TAF6 – TAF domain-containing protein, Gallus gallus [A0A3Q2TVU0]

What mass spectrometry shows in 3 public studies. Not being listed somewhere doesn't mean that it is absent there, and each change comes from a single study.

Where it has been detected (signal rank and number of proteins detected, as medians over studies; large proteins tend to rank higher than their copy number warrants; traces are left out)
- bursa of Fabricius (Gallus gallus with Reticuloendotheliosis virus); no. 1800 of 5600 (1 study)
- chondrogenic micromass culture; no. 2700 of 5900 (1 study)
- midbrain; no. 3300 of 5800 (1 study)

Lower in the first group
- day 15 vs day 1 of chondrogenic culture — chondrogenic micromass cultures from chicken embryonic limb bud chondroprogenitor cells — 1.6× (n=3)
- day 6 vs day 1 of chondrogenic culture — chondrogenic micromass cultures from chicken embryonic limb bud chondroprogenitor cells — 2.7× (n=3)